# At4g01290, Uncharacterized protein At4g01290 in Arabidopsis thaliana

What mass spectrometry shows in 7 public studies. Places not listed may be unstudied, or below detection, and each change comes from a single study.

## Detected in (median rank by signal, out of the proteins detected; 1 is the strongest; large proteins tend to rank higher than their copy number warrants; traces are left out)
• seedling | no. 3000 of 5700 (2 studies, 1800 to 4300)

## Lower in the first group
• whole seedlings of Arabidopsis thaliana Col-0 grown 3 days in the dark; 72 h white light vs 0 h (etiolated): 1.8× (n=3)
• whole seedlings of Arabidopsis thaliana Col-0 grown 3 days in the dark; 96 h white light vs 0 h (etiolated): 1.6× (n=3)
• Arabidopsis thaliana plants; nitrogen starvation vs control with nitrogen, in atg5 knockout: 1.5× (n=4)
• Arabidopsis thaliana plants; carbon starvation vs control with carbon, in atg8 nine-gene mutant: quantified only in atg8 control (n=4)

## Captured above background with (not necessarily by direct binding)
• transgenic Arabidopsis thaliana seedlings expressing TurboID fusions, grown 16 days on 14N or 15N medium; BIN2-YFP-TurboID vs YFP-YFP-TurboID proximity labeling: 12× (n=2)
• anti-GFP pull-downs from Arabidopsis thaliana seedlings; GFP-AGO1 pull-down vs Col-0 (no GFP) control pull-down, both after 1 h at 37°C: quantified only in GFP-AGO1 bait (n=4)
• streptavidin pull-downs of biotinylated proteins from 4-day-old Arabidopsis thaliana seedlings; PNET1-TurboID pull-down vs wild type: quantified only in PNET1-TurboID (n=2)

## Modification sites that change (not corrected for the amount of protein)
• S73 and/or S77 phosphorylation (AT4G01290): Arabidopsis thaliana suspension cell cultures; phosphate vs phosphate-starved: quantified only in phosphate (n=4)
• S73 and/or S77 phosphorylation (AT4G01290): Arabidopsis thaliana suspension cell cultures; phosphate vs phosphite: 4.5× higher (n=3)
• S87 and/or S89 phosphorylation (AT4G01290): Arabidopsis thaliana suspension cell cultures; phosphate vs phosphate-starved: 2.7× higher (n=4)
• Y86 phosphorylation (AT4G01290): Arabidopsis thaliana suspension cell cultures; phosphate vs phosphate-starved: 2.6× higher (n=4)